Pseudomonas aeruginosa cheD, Probable chemoreceptor glutamine deamidase CheD [Q9I6V8]

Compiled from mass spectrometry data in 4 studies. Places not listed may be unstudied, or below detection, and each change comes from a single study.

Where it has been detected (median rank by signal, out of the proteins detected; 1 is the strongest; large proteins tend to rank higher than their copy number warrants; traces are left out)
cultured cells; no. 2400 of 4200 (2 studies, 2300 to 2500)

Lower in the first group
Pseudomonas aeruginosa cultured in LB medium to early stationary phase | oxaborole-resistant mutant 5 vs wild type | 1.8x (n=4)
Pseudomonas aeruginosa cultured in LB medium to early stationary phase | oxaborole-resistant mutant 10 vs wild type | 3.3x (n=4)
Pseudomonas aeruginosa UCBPP-PA14 cells in MOPS minimal medium | nutrient-replete growth vs 48 h nitrogen starvation | 17x (n=4)

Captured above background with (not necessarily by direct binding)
streptavidin enrichments of D3 probe-labelled proteins from Pseudomonas aeruginosa PAO1 cells | 20 µM D3 probe enrichment vs DMSO | 2.7x (n=4)
streptavidin enrichments of D3 probe-labelled proteins from Pseudomonas aeruginosa PAO1 cells | 50 µM D3 probe enrichment vs DMSO | 4.9x (n=4)
streptavidin enrichments of D3 probe-labelled proteins from Pseudomonas aeruginosa PAO1 cells | 100 µM D3 probe enrichment vs DMSO | 5.9x (n=4)